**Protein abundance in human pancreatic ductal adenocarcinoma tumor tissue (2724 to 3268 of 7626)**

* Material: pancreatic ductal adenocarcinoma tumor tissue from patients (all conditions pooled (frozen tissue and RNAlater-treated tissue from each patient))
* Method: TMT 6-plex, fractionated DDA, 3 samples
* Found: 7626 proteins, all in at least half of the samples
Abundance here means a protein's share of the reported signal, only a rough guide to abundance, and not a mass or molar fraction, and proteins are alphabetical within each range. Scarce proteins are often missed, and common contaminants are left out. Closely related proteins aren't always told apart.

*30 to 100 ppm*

| symbol | protein id |
| --- | --- |
| AAMDC | Q9H7C9 |
| AARS2 | Q5JTZ9 |
| ABCC4 | O15439 |
| ABCF2 | Q9UG63 |
| ABHD16A | O95870 |
| ABI1 | Q8IZP0 |
| ABLIM1 | O14639 |
| ABR | Q12979 |
| ABRAXAS2 | Q15018 |
| ACAT2 | Q9BWD1 |
| ACE | P12821 |
| ACTR1B | P42025 |
| ADA | P00813 |
| ADGRA2 | Q96PE1 |
| ADH1C | P00326 |
| AGO3 | Q9H9G7 |
| AGPAT2 | O15120 |
| AHCTF1 | Q8WYP5 |
| AKAP7 | Q9P0M2 |
| AKR1B10 | O60218 |
| ALG1 | Q9BT22 |
| ANK3 | Q12955 |
| ANKRD44 | Q8N8A2 |
| ANKS1A | Q92625 |
| ANO10 | Q9NW15 |
| AP3M1 | Q9Y2T2 |
| APOO | Q9BUR5 |
| ARGLU1 | Q9NWB6 |
| ARHGAP4 | P98171 |
| ARHGEF12 | Q9NZN5 |
| ARHGEF17 | Q96PE2 |
| ARL3 | P36405 |
| ASF1A | Q9Y294 |
| ATG3 | Q9NT62 |
| ATP2B1 | P20020 |
| ATP5F1D | P30049 |
| ATP5MJ | P56378 |
| ATP6AP1 | Q15904 |
| ATP6V1D | Q9Y5K8 |
| ATP6V1F | Q16864 |
| ATP6V1G1 | O75348 |
| ATXN2 | Q99700 |
| BAG2 | O95816 |
| BAG5 | Q9UL15 |
| BANF1 | O75531 |
| BAZ2B | Q9UIF8 |
| BCAP29 | Q9UHQ4 |
| BCAR1 | P56945 |
| BCAS2 | O75934 |
| BCAT1 | P54687 |
| BCKDHA | P12694 |
| BCL2L13 | Q9BXK5 |
| BCS1L | Q9Y276 |
| BIN2 | Q9UBW5 |
| BIRC6 | Q9NR09 |
| BOD1L1 | Q8NFC6 |
| BRIX1 | Q8TDN6 |
| BTF3L4 | Q96K17 |
| BZW2 | Q9Y6E2 |
| C11orf68 | Q9H3H3 |
| C15orf38-AP3S2 | A0A0A6YYH1 |
| CADPS | Q9ULU8 |
| CALHM5 | Q8N5C1 |
| CANT1 | Q8WVQ1 |
| CAP2 | P40123 |
| CAPN5 | O15484 |
| CASP4 | P49662 |
| CAVIN3 | Q969G5 |
| CBFB | Q13951 |
| CBR3 | O75828 |
| CC2D1A | Q6P1N0 |
| CCDC50 | Q8IVM0 |
| CCNY | Q8ND76 |
| CD151 | P48509 |
| CD248 | Q9HCU0 |
| CD99 | P14209 |
| CDC16 | Q13042 |
| CDC27 | P30260 |
| CDC40 | O60508 |
| CDK6 | Q00534 |
| CDS2 | O95674 |
| CELF1 | Q92879 |
| CENPV | Q7Z7K6 |
| CEP170 | Q5SW79 |
| CHCHD2/CHCHD2P9 | Q9Y6H1 |
| CHERP | Q8IWX8 |
| CHMP6 | Q96FZ7 |
| CLASP2 | O75122 |
| CLC | Q05315 |
| CLDN4 | O14493 |
| CLEC11A | Q9Y240 |
| CLIC6 | Q96NY7 |
| CLN5 | O75503 |
| CLPTM1 | O96005 |
| CLPX | O76031 |
| CNBP | P62633 |
| CNNM3 | Q8NE01 |
| CNOT3 | O75175 |
| CNOT9 | Q92600 |
| COBLL1 | Q53SF7 |
| COPS7A | Q9UBW8 |
| COQ5 | Q5HYK3 |
| COX7A2L | O14548 |
| CPB2 | Q96IY4 |
| CPD | O75976 |
| CPSF2 | Q9P2I0 |
| CPZ | Q66K79 |
| CRABP2 | P29373 |
| CRELD2 | Q6UXH1 |
| CRMP1 | Q14194 |
| CRNKL1 | Q9BZJ0 |
| CTCF | P49711 |
| CTNNBL1 | Q8WYA6 |
| CTSE | P14091 |
| CTTNBP2NL | Q9P2B4 |
| CYBA | P13498 |
| CYFIP2 | Q96F07 |
| DAP3 | P51398 |
| DCK | P27707 |
| DDI2 | Q5TDH0 |
| DGKA | P23743 |
| DHRS7B | Q6IAN0 |
| DHX29 | Q7Z478 |
| DHX36 | Q9H2U1 |
| DMBT1 | Q9UGM3 |
| DNAJA3 | Q96EY1 |
| DNAJB2 | P25686 |
| DNAJC1 | Q96KC8 |
| DNAJC11 | Q9NVH1 |
| DNAJC5 | Q9H3Z4 |
| DNAJC9 | Q8WXX5 |
| DOP1B | Q9Y3R5 |
| DPP9 | Q86TI2 |
| DTYMK | P23919 |
| DUT | P33316 |
| DYNLT3 | P51808 |
| DZIP3 | Q86Y13 |
| EBNA1BP2 | Q99848 |
| EEF1A2 | Q05639 |
| EFL1 | Q7Z2Z2 |
| EIF1AX/EIF1AY | P47813 |
| EIF4G3 | O43432 |
| ELMOD2 | Q8IZ81 |
| ELN | P15502 |
| ELP1 | O95163 |
| ELP3 | Q9H9T3 |
| EMC2 | Q15006 |
| ENY2 | Q9NPA8 |
| EPB41 | P11171 |
| EPB42 | P16452 |
| EPHX2 | P34913 |
| ERBIN | Q96RT1 |
| F9 | P00740 |
| FCER1G | P30273 |
| FCGRT | P55899 |
| FCHO2 | Q0JRZ9 |
| FEN1 | P39748 |
| FES | P07332 |
| FITM2 | Q8N6M3 |
| FMNL2 | Q96PY5 |
| FNBP1 | Q96RU3 |
| FRAS1 | Q86XX4 |
| FRYL | O94915 |
| FSTL1 | Q12841 |
| FTSJ3 | Q8IY81 |
| FZD1 | Q9UP38 |
| GABARAPL2 | P60520 |
| GALK2 | Q01415 |
| GATD1 | Q8NB37 |
| GCLC | P48506 |
| GET3 | O43681 |
| GGA1 | Q9UJY5 |
| GGA2 | Q9UJY4 |
| GGPS1 | O95749 |
| GGT1/GGT3P/GGT2P | P19440 |
| GK/GK3 | P32189 |
| GLYR1 | Q49A26 |
| GMPR2 | Q9P2T1 |
| GNAI3 | P08754 |
| GNL3 | Q9BVP2 |
| GNMT | Q14749 |
| GNPDA2 | Q8TDQ7 |
| GOLGA1 | Q92805 |
| GOLPH3 | Q9H4A6 |
| GPHN | Q9NQX3 |
| GSDMD | P57764 |
| GSDME | O60443 |
| GSTT1 | P30711 |
| GUCY1B1 | Q02153 |
| GULP1 | Q9UBP9 |
| HABP2 | Q14520 |
| HAX1 | O00165 |
| HDHD2 | Q9H0R4 |
| HDHD3 | Q9BSH5 |
| HECTD1 | Q9ULT8 |
| HECTD3 | Q5T447 |
| HEPH | Q9BQS7 |
| HMGA1 | P17096 |
| HMGN2 | P05204 |
| HMGN4 | O00479 |
| HSD17B8 | Q92506 |
| HSDL1 | Q3SXM5 |
| HSPA12B | Q96MM6 |
| HTRA3 | P83110 |
| IDUA | P35475 |
| IFI35 | P80217 |
| IFIT5 | Q13325 |
| IGFBP2 | P18065 |
| IGHV1-69/IGHV1-69D | P01742 |
| IGHV3-30-5/IGHV3-30/IGHV3-23 | P0DP03 |
| IGHV6-1 | A0A0B4J1U7 |
| IGKV3-15/IGKV3D-7 | P01624 |
| IGLV2-8/IGLV2-11 | P01709 |
| IGLV7-43/IGLV7-46 | P04211 |
| IKBKB | O14920 |
| IMPA1 | P29218 |
| IMPA2 | O14732 |
| INPP4B | O15327 |
| INSR | P06213 |
| INTS3 | Q68E01 |
| IQSEC1 | Q6DN90 |
| IRF2BP1 | Q8IU81 |
| IRGQ | Q8WZA9 |
| ISCU | Q9H1K1 |
| ISG15 | P05161 |
| ITFG1 | Q8TB96 |
| ITGA4 | P13612 |
| ITPA | Q9BY32 |
| KATNAL2 | Q8IYT4 |
| KGD4 | P82909 |
| KPNA1 | P52294 |
| L3HYPDH | Q96EM0 |
| LAMTOR2 | Q9Y2Q5 |
| LANCL1 | O43813 |
| LARP7 | Q4G0J3 |
| LBP | P18428 |
| LCMT1 | Q9UIC8 |
| LEMD3 | Q9Y2U8 |
| LGMN | Q99538 |
| LMAN2L | Q9H0V9 |
| LNPK | Q9C0E8 |
| LOXL1 | Q08397 |
| LOXL2 | Q9Y4K0 |
| LRG1 | P02750 |
| LTBP3 | Q9NS15 |
| LTN1 | O94822 |
| LUC7L3 | O95232 |
| LY75 | O60449 |
| LYPLAL1 | Q5VWZ2 |
| LZIC | Q8WZA0 |
| MAN1B1 | Q9UKM7 |
| MAPK3 | P27361 |
| MAPRE3 | Q9UPY8 |
| MARCKSL1 | P49006 |
| MATN2 | O00339 |
| MAVS | Q7Z434 |
| MBD2 | Q9UBB5 |
| MEST | Q5EB52 |
| MFN1 | Q8IWA4 |
| MFN2 | O95140 |
| MGMT | P16455 |
| MIX23 | Q4VC31 |
| MLKL | Q8NB16 |
| MMS19 | Q96T76 |
| MPP1 | Q00013 |
| MPZL1 | O95297 |
| MRPL11 | Q9Y3B7 |
| MRPL9 | Q9BYD2 |
| MRPS22 | P82650 |
| MRPS23 | Q9Y3D9 |
| MRPS27 | Q92552 |
| MT-ATP8 | P03928 |
| MT-CO1 | P00395 |
| MTA1 | Q13330 |
| MTAP | Q13126 |
| MTX1 | Q13505 |
| MXRA8 | Q9BRK3 |
| MYADM | Q96S97 |
| MYD88 | Q99836 |
| NACA | E9PAV3 |
| NAGLU | P54802 |
| NCAM1 | P13591 |
| NCOA5 | Q9HCD5 |
| NDUFA11 | Q86Y39 |
| NDUFA6 | P56556 |
| NDUFB10 | O96000 |
| NDUFS5 | O43920 |
| NDUFS8 | O00217 |
| NELFB | Q8WX92 |
| NELFCD | Q8IXH7 |
| NF1 | P21359 |
| NFS1 | Q9Y697 |
| NHERF1 | O14745 |
| NHERF2 | Q15599 |
| NHLRC2 | Q8NBF2 |
| NHP2 | Q9NX24 |
| NIF3L1 | Q9GZT8 |
| NIT1 | Q86X76 |
| NLRX1 | Q86UT6 |
| NOSIP | Q9Y314 |
| NOTCH3 | Q9UM47 |
| NOVA2/NOVA1 | Q9UNW9 |
| NPL | Q9BXD5 |
| NPNT | Q6UXI9 |
| NRDC | O43847 |
| NSDHL | Q15738 |
| NT5DC1 | Q5TFE4 |
| NUDT4 | Q9NZJ9 |
| NUP188 | Q5SRE5 |
| NUP37 | Q8NFH4 |
| NUP85 | Q9BW27 |
| NUP88 | Q99567 |
| NXF1 | Q9UBU9 |
| OCRL | Q01968 |
| ODR4 | Q5SWX8 |
| OMD | Q99983 |
| OPLAH | O14841 |
| OSBPL2 | Q9H1P3 |
| OSBPL3 | Q9H4L5 |
| OSBPL9 | Q96SU4 |
| OXA1L | Q15070 |
| PADI2 | Q9Y2J8 |
| PAIP1 | Q9H074 |
| PAXX | Q9BUH6 |
| PBRM1 | Q86U86 |
| PCSK1 | P29120 |
| PCYOX1L | Q8NBM8 |
| PCYT1A | P49585 |
| PDE12 | Q6L8Q7 |
| PDK3 | Q15120 |
| PEAK1 | Q9H792 |
| PELP1 | Q8IZL8 |
| PFDN1 | O60925 |
| PFKM | P08237 |
| PGM5 | Q15124 |
| PHF5A | Q7RTV0 |
| PHKB | Q93100 |
| PIK3R4 | Q99570 |
| PIP4K2C | Q8TBX8 |
| PIR | O00625 |
| PITHD1 | Q9GZP4 |
| PKN2 | Q16513 |
| PLA2G4A | P47712 |
| PLCB2 | Q00722 |
| PLEKHA2 | Q9HB19 |
| PLEKHA6 | Q9Y2H5 |
| PLXDC2 | Q6UX71 |
| PLXNA1 | Q9UIW2 |
| PLXND1 | Q9Y4D7 |
| POFUT1 | Q9H488 |
| POLDIP2 | Q9Y2S7 |
| PON1 | P27169 |
| PPFIA1 | Q13136 |
| PPIC | P45877 |
| PPM1B | O75688 |
| PPME1 | Q9Y570 |
| PPP1R12C | Q9BZL4 |
| PPP1R18 | Q6NYC8 |
| PPP1R21 | Q6ZMI0 |
| PPP1R9B | Q96SB3 |
| PPP4R3A | Q6IN85 |
| PPP6R1 | Q9UPN7 |
| PRAF2 | O60831 |
| PRIM1 | P49642 |
| PRKAR2B | P31323 |
| PRKCA | P17252 |
| PRKRA | O75569 |
| PRP4K | Q13523 |
| PSMB6 | P28072 |
| PTGS1 | P23219 |
| PTK2B | Q14289 |
| PTPN9 | P43378 |
| PTPRJ | Q12913 |
| PUS1 | Q9Y606 |
| PYCR1 | P32322 |
| PYCR2 | Q96C36 |
| PYROXD2 | Q8N2H3 |
| QDPR | P09417 |
| QNG1 | Q5T6V5 |
| RAB13 | P51153 |
| RAB35 | Q15286 |
| RABGEF1 | Q9UJ41 |
| RAD21 | O60216 |
| RAD23A | P54725 |
| RAE1 | P78406 |
| RASSF2 | P50749 |
| RBM26 | Q5T8P6 |
| RBMS1 | P29558 |
| RBMXL1 | Q96E39 |
| RBPMS | Q93062 |
| RCC1 | P18754 |
| RCN2 | Q14257 |
| RCSD1 | Q6JBY9 |
| REG3A | Q06141 |
| RELA | Q04206 |
| RENBP | P51606 |
| RHEB | Q15382 |
| RHOT1 | Q8IXI2 |
| RINT1 | Q6NUQ1 |
| RNMT | O43148 |
| RPF2 | Q9H7B2 |
| RPIA | P49247 |
| RPL29 | P47914 |
| RPL36A | P83881 |
| RPRD1B | Q9NQG5 |
| RPS27 | P42677 |
| RPS29 | P62273 |
| RPS6KA1 | Q15418 |
| RRS1 | Q15050 |
| RWDD1 | Q9H446 |
| S100A14 | Q9HCY8 |
| SAA4 | P35542 |
| SAR1A | Q9NR31 |
| SARS2 | Q9NP81 |
| SCIN | Q9Y6U3 |
| SCO1 | O75880 |
| SCRN1 | Q12765 |
| SCYL2 | Q6P3W7 |
| SDF4 | Q9BRK5 |
| SDSL | Q96GA7 |
| SEC24B | O95487 |
| SEMA4B | Q9NPR2 |
| SEPHS1 | P49903 |
| SEPHS2 | Q99611 |
| SEPTIN5 | Q99719 |
| SERPINB8 | P50452 |
| SERPINI2 | O75830 |
| SETD3 | Q86TU7 |
| SF3B4 | Q15427 |
| SF3B6 | Q9Y3B4 |
| SFXN1 | Q9H9B4 |
| SGSH | P51688 |
| SH3D19 | Q5HYK7 |
| SIN3A | Q96ST3 |
| SLC25A15 | Q9Y619 |
| SLC34A3 | Q8N130 |
| SMAD4 | Q13485 |
| SMAP | O00193 |
| SMAP2 | Q8WU79 |
| SMARCA4 | P51532 |
| SMARCD2 | Q92925 |
| SMARCE1 | Q969G3 |
| SNRPB2 | P08579 |
| SNRPC | P09234 |
| SNRPD1 | P62314 |
| SNRPG/SNRPGP15 | P62308 |
| SNX18 | Q96RF0 |
| SNX4 | O95219 |
| SNX8 | Q9Y5X2 |
| SOAT1 | P35610 |
| SORL1 | Q92673 |
| SORT1 | Q99523 |
| SPG11 | Q96JI7 |
| SRP19 | P09132 |
| SRPX2 | O60687 |
| SRSF10 | O75494 |
| SRSF4 | Q08170 |
| STAM2 | O75886 |
| STARD10 | Q9Y365 |
| STK3 | Q13188 |
| STRN3 | Q13033 |
| STX8 | Q9UNK0 |
| SUMF2 | Q8NBJ7 |
| SUPT6H | Q7KZ85 |
| TACSTD2 | P09758 |
| TANGO2 | Q6ICL3 |
| TATDN1 | Q6P1N9 |
| TBC1D24 | Q9ULP9 |
| TBCE | Q15813 |
| TBL3 | Q12788 |
| TBRG4 | Q969Z0 |
| TCEA1 | P23193 |
| TEP1 | Q99973 |
| TEX10 | Q9NXF1 |
| TEX2 | Q8IWB9 |
| TEX264 | Q9Y6I9 |
| TFIP11 | Q9UBB9 |
| THEMIS2 | Q5TEJ8 |
| THOC1 | Q96FV9 |
| THOP1 | P52888 |
| TIAL1 | Q01085 |
| TLE3/TLE2 | Q04726 |
| TLR2 | O60603 |
| TMA7/TMA7B | Q9Y2S6 |
| TMED3 | Q9Y3Q3 |
| TMEM109 | Q9BVC6 |
| TMEM33 | P57088 |
| TMEM63A | O94886 |
| TMEM87A | Q8NBN3 |
| TMF1 | P82094 |
| TMLHE | Q9NVH6 |
| TOLLIP | Q9H0E2 |
| TOM1L2 | Q6ZVM7 |
| TOMM5 | Q8N4H5 |
| TOR1AIP2 | Q8NFQ8 |
| TPMT | P51580 |
| TRA2A | Q13595 |
| TRAPPC11 | Q7Z392 |
| TRIM3 | O75382 |
| TRIP4 | Q15650 |
| TRMT10C | Q7L0Y3 |
| TRNT1 | Q96Q11 |
| TRPV2 | Q9Y5S1 |
| TRRAP | Q9Y4A5 |
| TSC2 | P49815 |
| TSC22D4 | Q9Y3Q8 |
| TTC1 | Q99614 |
| TXN2 | Q99757 |
| TXNDC17 | Q9BRA2 |
| UAP1 | Q16222 |
| UBE2L6 | O14933 |
| UBE2Z | Q9H832 |
| UBR1 | Q8IWV7 |
| UBXN1 | Q04323 |
| UCHL3 | P15374 |
| UNC13D | Q70J99 |
| UPP1 | Q16831 |
| UROD | P06132 |
| USP8 | P40818 |
| VCPIP1 | Q96JH7 |
| VPS36 | Q86VN1 |
| VPS37B | Q9H9H4 |
| VPS50 | Q96JG6 |
| VPS51 | Q9UID3 |
| VPS52 | Q8N1B4 |
| VRK1 | Q99986 |
| VTA1 | Q9NP79 |
| WAPL | Q7Z5K2 |
| WAS | P42768 |
| WDR36 | Q8NI36 |
| WDR45B | Q5MNZ6 |
| WDR5 | P61964 |
| WDR77 | Q9BQA1 |
| WDR81 | Q562E7 |
| WDR91 | A4D1P6 |
| WNK1 | Q9H4A3 |
| XAB2 | Q9HCS7 |
| XPC | Q01831 |
| XPO5 | Q9HAV4 |
| XRN1 | Q8IZH2 |
| YARS2 | Q9Y2Z4 |
| YKT6 | O15498 |
| YTHDC2 | Q9H6S0 |
| ZNF512 | Q96ME7 |
| ZZEF1 | O43149 |